## RUVBL1 RuvB-like helicase, Bos taurus

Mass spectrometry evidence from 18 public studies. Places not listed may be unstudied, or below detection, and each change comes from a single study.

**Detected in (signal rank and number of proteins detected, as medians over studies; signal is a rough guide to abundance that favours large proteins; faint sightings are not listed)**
MDBK cells: no. 260 of 3100 (1 study)
MDBK cells (Bos taurus with Caprine alphaherpesvirus 1): no. 270 of 3100 (1 study)
testis: no. 590 of 4400 (1 study)
endometrial epithelial cells: no. 410 of 1700 (1 study)
8-12 cell embryo: no. 420 of 1600 (1 study)
arcuate nucleus: no. 760 of 4300 (1 study)
granulosa cells: no. 760 of 4100 (1 study)
blastocyst: no. 570 of 2200 (2 studies, 430 to 700)
oocytes: no. 360 of 840 (1 study)
cumulus cells: no. 640 of 2100 (1 study)
rumen epithelium: no. 770 of 3000 (1 study)
embryo: no. 620 of 1700 (1 study)
4-6 cell embryo: no. 610 of 1600 (1 study)
anterior pituitary: no. 960 of 3800 (1 study)
kidney: no. 1400 of 5200 (1 study)
myoblasts: no. 1400 of 4800 (1 study)
submandibular gland: no. 1200 of 3100 (1 study)
corpus luteum: no. 930 of 1700 (1 study)

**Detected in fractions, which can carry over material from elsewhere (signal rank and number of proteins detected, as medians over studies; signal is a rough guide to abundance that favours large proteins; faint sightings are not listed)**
uterine fluid, extracellular vesicles: no. 220 of 1200 (1 study)
oviduct, decellularized extracellular matrix: no. 600 of 2500 (1 study)
ovarian medulla, decellularized extracellular matrix: no. 580 of 2200 (1 study)
endometrium, decellularized extracellular matrix: no. 550 of 1900 (1 study)
ovarian cortex, decellularized extracellular matrix: no. 540 of 1900 (1 study)

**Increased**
blastocyst vs 8-12 cell stage [pools of 4 in vivo-developed embryos from Holstein donor cows]: 2.6× (n=4)